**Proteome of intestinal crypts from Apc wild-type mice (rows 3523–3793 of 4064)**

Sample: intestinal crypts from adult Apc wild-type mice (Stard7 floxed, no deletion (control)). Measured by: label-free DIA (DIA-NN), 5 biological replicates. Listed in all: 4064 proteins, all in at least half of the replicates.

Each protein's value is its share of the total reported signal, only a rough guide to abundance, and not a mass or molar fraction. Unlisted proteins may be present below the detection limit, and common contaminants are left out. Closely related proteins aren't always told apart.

| Rank | Gene | Protein | Abundance (ppm) | Detected in |
| --- | --- | --- | --- | --- |
| 3523 | Csk | Tyrosine-protein kinase CSK | 8.1 | 5/5 |
| 3524 | Lman2 | Vesicular integral-membrane protein VIP36 | 8.1 | 5/5 |
| 3525 | Reg3b | Regenerating islet-derived protein 3-beta | 8 | 5/5 |
| 3526 | Zfc3h1 | Zinc finger, C3H1-type-containing | 8 | 5/5 |
| 3527 | Fam83f | Protein FAM83F | 8 | 5/5 |
| 3528 | Mtpn | Myotrophin | 8 | 5/5 |
| 3529 | Adh5 | Alcohol dehydrogenase class-3 | 8 | 5/5 |
| 3530 | Tns2 | Tensin-2 | 8 | 5/5 |
| 3531 | Anapc1 | Anaphase-promoting complex subunit 1 | 8 | 5/5 |
| 3532 | Ntan1 | Protein N-terminal asparagine amidohydrolase | 8 | 5/5 |
| 3533 | Mtx1 | Metaxin-1 | 8 | 5/5 |
| 3534 | Sptb | Spectrin beta chain, erythrocytic | 8 | 5/5 |
| 3535 | Rdx | Radixin | 8 | 4/5 |
| 3536 | Lrrfip1 | Leucine-rich repeat flightless-interacting protein 1 | 8 | 4/5 |
| 3537 | Hspb6 | Heat shock protein beta-6 | 7.9 | 3/5 |
| 3538 | Mcpt4 | Mast cell protease 4 | 7.9 | 3/5 |
| 3539 | Polr2b | DNA-directed RNA polymerase II subunit RPB2 | 7.9 | 5/5 |
| 3540 | Heph | Hephaestin | 7.9 | 5/5 |
| 3541 | Baz2a | Bromodomain adjacent to zinc finger domain protein 2A | 7.9 | 5/5 |
| 3542 | Septin2 | Septin-2 | 7.9 | 5/5 |
| 3543 | Cnn2 | Calponin-2 | 7.9 | 5/5 |
| 3544 | Metap1 | Methionine aminopeptidase 1 | 7.9 | 5/5 |
| 3545 | Pdap1 | 28 kDa heat- and acid-stable phosphoprotein | 7.9 | 5/5 |
| 3546 | Sh3kbp1 | SH3 domain-containing kinase-binding protein 1 | 7.9 | 5/5 |
| 3547 | Ptcd2 | Pentatricopeptide repeat-containing protein 2, mitochondrial | 7.9 | 5/5 |
| 3548 | Lypla1 | Acyl-protein thioesterase 1 | 7.9 | 5/5 |
| 3549 | Tfip11 | Tuftelin-interacting protein 11 | 7.8 | 5/5 |
| 3550 | Dnaja2 | DnaJ homolog subfamily A member 2 | 7.8 | 5/5 |
| 3551 | Ngef | Ephexin-1 | 7.8 | 5/5 |
| 3552 | Rbfa | Putative ribosome-binding factor A, mitochondrial | 7.8 | 3/5 |
| 3553 | Kif2a | Kinesin-like protein KIF2A | 7.8 | 5/5 |
| 3554 | Galns | N-acetylgalactosamine-6-sulfatase | 7.8 | 5/5 |
| 3555 | Ubxn4 | UBX domain-containing protein 4 | 7.8 | 5/5 |
| 3556 | Med15 | Mediator of RNA polymerase II transcription subunit 15 | 7.8 | 5/5 |
| 3557 | Ifi27l2b | Interferon alpha-inducible protein 27-like protein 2B | 7.7 | 5/5 |
| 3558 | Sf3a2 | Splicing factor 3A subunit 2 | 7.7 | 5/5 |
| 3559 | Lrch3 | DISP complex protein LRCH3 | 7.7 | 5/5 |
| 3560 | Echdc2 | Enoyl-CoA hydratase domain-containing protein 2, mitochondrial | 7.7 | 4/5 |
| 3561 | Tnrc18 | Trinucleotide repeat-containing gene 18 protein | 7.7 | 5/5 |
| 3562 | Helz2 | 3'-5' exoribonuclease HELZ2 | 7.7 | 5/5 |
| 3563 | Eif4g3 | Eukaryotic translation initiation factor 4 gamma 3 | 7.7 | 5/5 |
| 3564 | Spats2 | Spermatogenesis-associated serine-rich protein 2 | 7.7 | 5/5 |
| 3565 | Asah1 | Acid ceramidase | 7.7 | 5/5 |
| 3566 | Spats2l | SPATS2-like protein | 7.6 | 4/5 |
| 3567 | Zfp644 | Zinc finger protein 644 | 7.6 | 4/5 |
| 3568 | Maip1 | m-AAA protease-interacting protein 1, mitochondrial | 7.6 | 5/5 |
| 3569 | Lztfl1 | Leucine zipper transcription factor-like protein 1 | 7.6 | 5/5 |
| 3570 | Eif2ak3 | Eukaryotic translation initiation factor 2-alpha kinase 3 | 7.6 | 5/5 |
| 3571 | Rab10 | Ras-related protein Rab-10 | 7.6 | 5/5 |
| 3572 | Exoc6 | Exocyst complex component 6 | 7.6 | 5/5 |
| 3573 | Mta3 | Metastasis-associated protein MTA3 | 7.6 | 5/5 |
| 3574 | Cog2 | Conserved oligomeric Golgi complex subunit 2 | 7.5 | 4/5 |
| 3575 | Ddr1 | Epithelial discoidin domain-containing receptor 1 | 7.5 | 5/5 |
| 3576 | Derl1 | Derlin-1 | 7.5 | 5/5 |
| 3577 | Mrps10 | Small ribosomal subunit protein uS10m | 7.5 | 4/5 |
| 3578 | Minpp1 | Multiple inositol polyphosphate phosphatase 1 | 7.5 | 3/5 |
| 3579 | Fads1 | Acyl-CoA (8-3)-desaturase | 7.5 | 3/5 |
| 3580 | Ubac2 | Ubiquitin-associated domain-containing protein 2 | 7.5 | 5/5 |
| 3581 | Actbl2 | Beta-actin-like protein 2 | 7.5 | 5/5 |
| 3582 | Senp6 | Sentrin-specific protease 6 | 7.5 | 5/5 |
| 3583 | Serpinc1 | Antithrombin-III | 7.5 | 5/5 |
| 3584 | Rab11fip5 | Rab11 family-interacting protein 5 | 7.5 | 5/5 |
| 3585 | Lyrm2 | LYR motif-containing protein 2 | 7.5 | 5/5 |
| 3586 | Rigi | Antiviral innate immune response receptor RIG-I | 7.4 | 5/5 |
| 3587 | Nmi | N-myc-interactor | 7.4 | 5/5 |
| 3588 | Cbx8 | Chromobox protein homolog 8 | 7.4 | 5/5 |
| 3589 | Nfatc1 | Nuclear factor of activated T-cells, cytoplasmic 1 | 7.4 | 5/5 |
| 3590 | Svs6 | Seminal vesicle secretory protein 6 | 7.4 | 3/5 |
| 3591 | Emc10 | ER membrane protein complex subunit 10 | 7.4 | 4/5 |
| 3592 | Reep5 | Receptor expression-enhancing protein | 7.4 | 5/5 |
| 3593 | Dcaf8 | DDB1- and CUL4-associated factor 8 | 7.4 | 5/5 |
| 3594 | Fut11 | GDP-fucose protein O-fucosyltransferase 4 | 7.3 | 4/5 |
| 3595 | Apol10a | Apolipoprotein L 10A | 7.3 | 5/5 |
| 3596 | Chmp7 | Charged multivesicular body protein 7 | 7.3 | 5/5 |
| 3597 | Oard1 | ADP-ribose glycohydrolase OARD1 | 7.3 | 5/5 |
| 3598 | P10404 | MLV-related proviral Env polyprotein | 7.3 | 4/5 |
| 3599 | Rpl7l1 | Large ribosomal subunit protein uL30-like 1 | 7.3 | 5/5 |
| 3600 | Stk4 | Serine/threonine-protein kinase 4 | 7.3 | 5/5 |
| 3601 | Dnmbp | Dynamin-binding protein | 7.3 | 5/5 |
| 3602 | Rhob | Rho-related GTP-binding protein RhoB | 7.2 | 5/5 |
| 3603 | Slc25a22 | Mitochondrial glutamate carrier 1 | 7.2 | 5/5 |
| 3604 | Pkn2 | Serine/threonine-protein kinase N2 | 7.2 | 5/5 |
| 3605 | Wdr70 | WD repeat-containing protein 70 | 7.2 | 5/5 |
| 3606 | Nck1 | SH2/SH3 adapter protein Nck1 | 7.2 | 5/5 |
| 3607 | Pecr | Peroxisomal trans-2-enoyl-CoA reductase | 7.2 | 5/5 |
| 3608 | Ccdc127 | Coiled-coil domain-containing protein 127 | 7.2 | 5/5 |
| 3609 | Ypel5 | Protein yippee-like 5 | 7.2 | 5/5 |
| 3610 | Mark3 | MAP/microtubule affinity-regulating kinase 3 | 7.2 | 5/5 |
| 3611 | Ankfy1 | Rabankyrin-5 | 7.2 | 5/5 |
| 3612 | Dck | Deoxycytidine kinase | 7.1 | 5/5 |
| 3613 | Thoc7 | THO complex subunit 7 homolog | 7.1 | 4/5 |
| 3614 | Cr1l | Complement component receptor 1-like protein | 7.1 | 5/5 |
| 3615 | Eif4e2 | Eukaryotic translation initiation factor 4E type 2 | 7.1 | 5/5 |
| 3616 | Usp10 | Ubiquitin carboxyl-terminal hydrolase 10 | 7.1 | 4/5 |
| 3617 | Map3k11 | Mitogen-activated protein kinase kinase kinase 11 | 7.1 | 5/5 |
| 3618 | Gpx7 | Glutathione peroxidase 7 | 7 | 5/5 |
| 3619 | Reps2 | RalBP1-associated Eps domain-containing protein 2 | 7 | 5/5 |
| 3620 | Znf771 | Zinc finger protein 771 | 7 | 5/5 |
| 3621 | Man2c1 | Alpha-mannosidase 2C1 | 7 | 5/5 |
| 3622 | Dst | Dystonin | 7 | 5/5 |
| 3623 | Nadk2 | NAD kinase 2, mitochondrial | 7 | 4/5 |
| 3624 | Cops3 | COP9 signalosome complex subunit 3 | 6.9 | 5/5 |
| 3625 | Slc7a5 | Large neutral amino acids transporter small subunit 1 | 6.9 | 5/5 |
| 3626 | Sptbn2 | Spectrin beta chain | 6.9 | 4/5 |
| 3627 | Fbh1 | F-box DNA helicase 1 | 6.9 | 3/5 |
| 3628 | Nde1/Ndel1 | Nuclear distribution protein nudE homolog 1 | 6.9 | 5/5 |
| 3629 | Atp6v1c1 | V-type proton ATPase subunit C 1 | 6.9 | 5/5 |
| 3630 | Serpina1b/Serpina1d | Alpha-1-antitrypsin 1-2 | 6.9 | 5/5 |
| 3631 | Cpsf4 | Cleavage and polyadenylation specificity factor subunit 4 | 6.8 | 5/5 |
| 3632 | Pcsk1 | Neuroendocrine convertase 1 | 6.8 | 5/5 |
| 3633 | Mapre2 | Microtubule-associated protein RP/EB family member 2 | 6.8 | 4/5 |
| 3634 | Rif1 | Telomere-associated protein RIF1 | 6.7 | 5/5 |
| 3635 | Kansl1 | KAT8 regulatory NSL complex subunit 1 | 6.7 | 5/5 |
| 3636 | Cracdl | Capping protein-inhibiting regulator of actin-like | 6.7 | 5/5 |
| 3637 | Zfp384 | Zinc finger protein 384 | 6.7 | 5/5 |
| 3638 | Ap1s1 | AP-1 complex subunit sigma-1A | 6.7 | 5/5 |
| 3639 | Usp16 | Ubiquitin carboxyl-terminal hydrolase 16 | 6.7 | 5/5 |
| 3640 | Sdad1 | Protein SDA1 homolog | 6.7 | 5/5 |
| 3641 | Arg1 | Arginase-1 | 6.7 | 5/5 |
| 3642 | Hcls1 | Hematopoietic lineage cell-specific protein | 6.7 | 5/5 |
| 3643 | Vrk3 | Serine/threonine-protein kinase VRK3 | 6.6 | 5/5 |
| 3644 | Krr1 | KRR1 small subunit processome component homolog | 6.6 | 3/5 |
| 3645 | Clasp1 | CLIP-associating protein 1 | 6.6 | 5/5 |
| 3646 | S100a4 | Protein S100-A4 | 6.6 | 5/5 |
| 3647 | Tbk1 | Serine/threonine-protein kinase TBK1 | 6.6 | 4/5 |
| 3648 | Osbpl7 | Oxysterol-binding protein | 6.6 | 5/5 |
| 3649 | Nek9 | Serine/threonine-protein kinase Nek9 | 6.6 | 5/5 |
| 3650 | 2700062C07Rik | RIKEN cDNA 2700062C07 gene | 6.5 | 5/5 |
| 3651 | Sec24b | Sec24-related gene family, member B (S. cerevisiae) | 6.5 | 5/5 |
| 3652 | Cdk12 | Cyclin-dependent kinase 12 | 6.5 | 5/5 |
| 3653 | Jpt2 | Jupiter microtubule associated homolog 2 | 6.4 | 5/5 |
| 3654 | Kcnq1 | Potassium voltage-gated channel subfamily KQT member 1 | 6.4 | 5/5 |
| 3655 | Sema3c | Semaphorin-3C | 6.4 | 5/5 |
| 3656 | Ric8a | Chaperone Ric-8A | 6.4 | 5/5 |
| 3657 | Fryl | FRY-like transcription coactivator | 6.4 | 5/5 |
| 3658 | Ndufaf3 | NADH dehydrogenase [ubiquinone] 1 alpha subcomplex assembly factor 3 | 6.4 | 5/5 |
| 3659 | Klf13 | Krueppel-like factor 13 | 6.4 | 5/5 |
| 3660 | Ankrd13a | Ankyrin repeat domain-containing protein 13A | 6.4 | 5/5 |
| 3661 | Kmt2b | Histone-lysine N-methyltransferase 2B | 6.4 | 5/5 |
| 3662 | Ralb | Ras-related protein Ral-B | 6.4 | 5/5 |
| 3663 | Smg1 | Serine/threonine-protein kinase SMG1 | 6.3 | 5/5 |
| 3664 | Gpt2 | Alanine aminotransferase 2 | 6.3 | 5/5 |
| 3665 | Ssu72 | RNA polymerase II subunit A C-terminal domain phosphatase SSU72 | 6.3 | 5/5 |
| 3666 | Lratd2 | LRAT domain-containing 1 | 6.3 | 5/5 |
| 3667 | Eif4e | Eukaryotic translation initiation factor 4E | 6.3 | 5/5 |
| 3668 | Ccdc91 | Coiled-coil domain-containing protein 91 | 6.3 | 5/5 |
| 3669 | Exoc4 | Exocyst complex component 4 | 6.3 | 5/5 |
| 3670 | Sowahc | Ankyrin repeat domain-containing protein SOWAHC | 6.3 | 5/5 |
| 3671 | Mrpl37 | Large ribosomal subunit protein mL37 | 6.2 | 4/5 |
| 3672 | Map2k6 | Dual specificity mitogen-activated protein kinase kinase 6 | 6.2 | 5/5 |
| 3673 | Dmap1 | DNA methyltransferase 1-associated protein 1 | 6.2 | 5/5 |
| 3674 | Srebf2 | Sterol regulatory element-binding protein 2 | 6.2 | 5/5 |
| 3675 | Pycr1 | Pyrroline-5-carboxylate reductase 1, mitochondrial | 6.2 | 4/5 |
| 3676 | Ddx6 | Probable ATP-dependent RNA helicase DDX6 | 6.2 | 5/5 |
| 3677 | Nadsyn1 | Glutamine-dependent NAD(+) synthetase | 6.2 | 5/5 |
| 3678 | Atraid | All-trans retinoic acid-induced differentiation factor | 6.2 | 5/5 |
| 3679 | Pml | Protein PML | 6.2 | 5/5 |
| 3680 | Ppp1r8 | Nuclear inhibitor of protein phosphatase 1 | 6.1 | 5/5 |
| 3681 | Casp9 | Caspase-9 | 6.1 | 4/5 |
| 3682 | Keap1 | Kelch-like ECH-associated protein 1 | 6.1 | 4/5 |
| 3683 | Gnb1/Gnb2 | Guanine nucleotide-binding protein G(I)/G(S)/G(T) subunit beta-1 | 6.1 | 5/5 |
| 3684 | Crocc | Rootletin | 6.1 | 5/5 |
| 3685 | Lsm14a | Protein LSM14 homolog A | 6.1 | 5/5 |
| 3686 | Sike1 | Suppressor of IKBKE 1 | 6.1 | 5/5 |
| 3687 | Rfx5 | DNA-binding protein Rfx5 | 6.1 | 5/5 |
| 3688 | Atrx | Transcriptional regulator ATRX | 6.1 | 5/5 |
| 3689 | Mcu | Calcium uniporter protein, mitochondrial | 6.1 | 4/5 |
| 3690 | Srfbp1 | Serum response factor-binding protein 1 | 6 | 5/5 |
| 3691 | Col6a1 | Collagen alpha-1(VI) chain | 6 | 4/5 |
| 3692 | Ckm | Creatine kinase M-type | 6 | 5/5 |
| 3693 | Tmbim6 | Bax inhibitor 1 | 6 | 5/5 |
| 3694 | Rps6ka4 | Ribosomal protein S6 kinase alpha-4 | 6 | 4/5 |
| 3695 | Yap1 | Transcriptional coactivator YAP1 | 6 | 5/5 |
| 3696 | Utp15 | U3 small nucleolar RNA-associated protein 15 homolog | 6 | 5/5 |
| 3697 | Cdk19 | Cyclin-dependent kinase 19 | 6 | 4/5 |
| 3698 | Mast4 | Microtubule-associated serine/threonine-protein kinase 4 | 5.9 | 5/5 |
| 3699 | Spag9 | C-Jun-amino-terminal kinase-interacting protein 4 | 5.9 | 5/5 |
| 3700 | Epsti1 | Epithelial-stromal interaction protein 1 | 5.9 | 3/5 |
| 3701 | Ccdc137 | Coiled-coil domain-containing protein 137 | 5.9 | 5/5 |
| 3702 | Fbxo38 | F-box only protein 38 | 5.9 | 5/5 |
| 3703 | Cpne3 | Copine-3 | 5.9 | 5/5 |
| 3704 | Fermt2 | Fermitin family homolog 2 | 5.9 | 5/5 |
| 3705 | Stt3b | Dolichyl-diphosphooligosaccharide--protein glycosyltransferase subunit STT3B | 5.9 | 5/5 |
| 3706 | Dnajb4 | DnaJ homolog subfamily B member 4 | 5.8 | 5/5 |
| 3707 | Plcg1 | 1-phosphatidylinositol 4,5-bisphosphate phosphodiesterase gamma-1 | 5.8 | 4/5 |
| 3708 | Magi3 | Membrane-associated guanylate kinase, WW and PDZ domain-containing protein 3 | 5.8 | 5/5 |
| 3709 | Mapkapk3 | MAP kinase-activated protein kinase 3 | 5.8 | 4/5 |
| 3710 | Ppp3ca | Protein phosphatase 3 catalytic subunit alpha | 5.8 | 5/5 |
| 3711 | Psmb7 | Proteasome subunit beta type-7 | 5.8 | 4/5 |
| 3712 | Clcn7 | H(+)/Cl(-) exchange transporter 7 | 5.8 | 5/5 |
| 3713 | Strap | Serine-threonine kinase receptor-associated protein | 5.8 | 5/5 |
| 3714 | Ptpn6 | Tyrosine-protein phosphatase non-receptor type 6 | 5.8 | 5/5 |
| 3715 | Cog8 | Conserved oligomeric Golgi complex subunit 8 | 5.8 | 4/5 |
| 3716 | Stk25 | Serine/threonine-protein kinase 25 | 5.8 | 5/5 |
| 3717 | Itch | E3 ubiquitin-protein ligase Itchy | 5.8 | 4/5 |
| 3718 | Rsbn1l | Round spermatid basic protein 1-like | 5.8 | 5/5 |
| 3719 | Tbl2 | Transducin beta-like protein 2 | 5.8 | 5/5 |
| 3720 | Dhx58 | ATP-dependent RNA helicase DHX58 | 5.7 | 5/5 |
| 3721 | Ergic1 | Endoplasmic reticulum-Golgi intermediate compartment protein 1 | 5.7 | 4/5 |
| 3722 | Dffa | DNA fragmentation factor subunit alpha | 5.7 | 5/5 |
| 3723 | Gosr2 | Golgi SNAP receptor complex member 2 | 5.7 | 5/5 |
| 3724 | Map1s | Microtubule-associated protein 1S | 5.7 | 4/5 |
| 3725 | Col4a2 | Collagen alpha-2(IV) chain | 5.7 | 5/5 |
| 3726 | Polr3k | DNA-directed RNA polymerase III subunit RPC10 | 5.7 | 3/5 |
| 3727 | Vhl | von Hippel-Lindau disease tumor suppressor | 5.6 | 5/5 |
| 3728 | Marveld2 | MARVEL domain-containing protein 2 | 5.6 | 5/5 |
| 3729 | Defa23 | Alpha-defensin 23 | 5.6 | 3/5 |
| 3730 | Ncapd2 | Condensin complex subunit 1 | 5.6 | 5/5 |
| 3731 | Bicra | BRD4-interacting chromatin-remodeling complex-associated protein | 5.6 | 5/5 |
| 3732 | Ncbp3 | Nuclear cap-binding protein subunit 3 | 5.6 | 5/5 |
| 3733 | Hprt1 | Hypoxanthine-guanine phosphoribosyltransferase | 5.6 | 5/5 |
| 3734 | Gbp2 | Guanylate-binding protein 2 | 5.6 | 5/5 |
| 3735 | Dhrs13 | Dehydrogenase/reductase SDR family member 13 | 5.6 | 5/5 |
| 3736 | Tnrc6b | Trinucleotide repeat-containing gene 6B protein | 5.5 | 5/5 |
| 3737 | Rab8a | Ras-related protein Rab-8A | 5.5 | 5/5 |
| 3738 | Ncaph | Condensin complex subunit 2 | 5.5 | 5/5 |
| 3739 | Mov10 | Putative helicase MOV-10 | 5.5 | 5/5 |
| 3740 | Kat7 | Histone acetyltransferase KAT7 | 5.4 | 5/5 |
| 3741 | Eral1 | GTPase Era, mitochondrial | 5.4 | 4/5 |
| 3742 | Faf1 | FAS-associated factor 1 | 5.4 | 4/5 |
| 3743 | Gps1 | COP9 signalosome complex subunit 1 | 5.4 | 5/5 |
| 3744 | Qsox2 | Sulfhydryl oxidase 2 | 5.3 | 5/5 |
| 3745 | Zzef1 | Zinc finger ZZ-type and EF-hand domain-containing protein 1 | 5.3 | 5/5 |
| 3746 | Ccdc68 | Coiled-coil domain-containing protein 68 | 5.3 | 5/5 |
| 3747 | Leng9 | Leukocyte receptor cluster member 9 | 5.3 | 5/5 |
| 3748 | Emilin1 | EMILIN-1 | 5.3 | 4/5 |
| 3749 | U2af1l4/U2af1 | Splicing factor U2AF 26 kDa subunit | 5.3 | 5/5 |
| 3750 | Acy3 | N-acyl-aromatic-L-amino acid amidohydrolase (carboxylate-forming) | 5.3 | 4/5 |
| 3751 | Dpp7 | Dipeptidyl peptidase 2 | 5.3 | 5/5 |
| 3752 | Smim20 | Small integral membrane protein 20 | 5.2 | 4/5 |
| 3753 | Mmp15 | Matrix metalloproteinase-15 | 5.2 | 3/5 |
| 3754 | Dock6 | Dedicator of cytokinesis protein 6 | 5.2 | 5/5 |
| 3755 | Rbm4 | RNA-binding protein 4 | 5.2 | 5/5 |
| 3756 | Wnk2 | Serine/threonine-protein kinase WNK2 | 5.2 | 5/5 |
| 3757 | Pi4kb | Phosphatidylinositol 4-kinase beta | 5.2 | 5/5 |
| 3758 | Tlk1 | Serine/threonine-protein kinase tousled-like 1 | 5.2 | 5/5 |
| 3759 | Casp6 | Caspase-6 | 5.1 | 5/5 |
| 3760 | Usp6nl | USP6 N-terminal-like protein | 5.1 | 4/5 |
| 3761 | Rab33b | Ras-related protein Rab-33B | 5.1 | 5/5 |
| 3762 | Ifit3 | Interferon-induced protein with tetratricopeptide repeats 3 | 5.1 | 3/5 |
| 3763 | Wdr18 | WD repeat-containing protein 18 | 5.1 | 5/5 |
| 3764 | Wdtc1 | WD and tetratricopeptide repeats protein 1 | 5.1 | 5/5 |
| 3765 | Zc2hc1a | Zinc finger C2HC domain-containing protein 1A | 5.1 | 5/5 |
| 3766 | Ppox | Protoporphyrinogen oxidase | 5.1 | 5/5 |
| 3767 | Svil | Supervillin | 5.1 | 5/5 |
| 3768 | Rras2 | Ras-related protein R-Ras2 | 5.1 | 5/5 |
| 3769 | Tbc1d12 | TBC1 domain family member 12 | 5.1 | 5/5 |
| 3770 | Gda | Guanine deaminase | 5.1 | 5/5 |
| 3771 | Mphosph6 | M-phase phosphoprotein 6 | 5 | 4/5 |
| 3772 | Cmc4 | Cx9C motif-containing protein 4 | 5 | 4/5 |
| 3773 | Eif1 | Eukaryotic translation initiation factor 1 | 5 | 5/5 |
| 3774 | Jakmip1 | Janus kinase and microtubule-interacting protein 1 | 5 | 5/5 |
| 3775 | Cdan1 | Codanin-1 | 5 | 5/5 |
| 3776 | Cep350 | Centrosome-associated protein 350 | 5 | 4/5 |
| 3777 | Ptgfrn | Prostaglandin F2 receptor negative regulator | 4.9 | 5/5 |
| 3778 | Setd1a | Histone-lysine N-methyltransferase SETD1A | 4.9 | 5/5 |
| 3779 | Cdc42bpa | Serine/threonine-protein kinase MRCK alpha | 4.9 | 3/5 |
| 3780 | Acap2 | Arf-GAP with coiled-coil, ANK repeat and PH domain-containing protein 2 | 4.9 | 5/5 |
| 3781 | Iglc2/Iglc3 | Ig lambda-2 chain C region | 4.9 | 5/5 |
| 3782 | Col1a2 | Collagen alpha-2(I) chain | 4.9 | 4/5 |
| 3783 | Dnajc9 | DnaJ homolog subfamily C member 9 | 4.9 | 5/5 |
| 3784 | Myh1 | Myosin-1 | 4.8 | 5/5 |
| 3785 | Uhrf2 | E3 ubiquitin-protein ligase UHRF2 | 4.8 | 5/5 |
| 3786 | Ccdc9 | Coiled-coil domain-containing protein 9 | 4.8 | 5/5 |
| 3787 | Etv6 | Transcription factor ETV6 | 4.8 | 5/5 |
| 3788 | Ces2b | Carboxylic ester hydrolase | 4.8 | 5/5 |
| 3789 | Tent4b | Terminal nucleotidyltransferase 4B | 4.7 | 5/5 |
| 3790 | Cstf2t | Cleavage stimulation factor subunit 2 tau variant | 4.7 | 5/5 |
| 3791 | Cma1 | Chymase | 4.7 | 4/5 |
| 3792 | Dhfr | Dihydrofolate reductase | 4.7 | 5/5 |
| 3793 | Rabgef1 | Rab5 GDP/GTP exchange factor | 4.7 | 5/5 |